**pmk-3 (Mitogen-activated protein kinase pmk-3), Caenorhabditis elegans**

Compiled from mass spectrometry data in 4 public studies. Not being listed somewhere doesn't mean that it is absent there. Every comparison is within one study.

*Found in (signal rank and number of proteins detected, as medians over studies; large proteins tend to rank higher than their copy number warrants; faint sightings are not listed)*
  L4 larva: no. 2800 of 6000 (1 study)

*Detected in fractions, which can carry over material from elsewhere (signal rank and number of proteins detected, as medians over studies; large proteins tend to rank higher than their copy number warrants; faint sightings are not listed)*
  L4 larva, mitochondria: no. 1400 of 5900 (1 study)

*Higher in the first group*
  day 6 vs day 0, wild type — insoluble protein aggregates from Caenorhabditis elegans — 3.5× (n=3)
  ufd-3 mutant vs wild type — whole Caenorhabditis elegans worms — 1.7× (n=3)
  added Sip1 vs no added chaperone — soluble fraction of lysate from non-synchronized hsp-17 deletion Caenorhabditis elegans heated at 37 °C — 2.3× (n=4)

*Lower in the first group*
  added Sip1 vs no added chaperone — insoluble fraction of lysate from non-synchronized hsp-17 deletion Caenorhabditis elegans heated at 37 °C — 2.2× (n=4)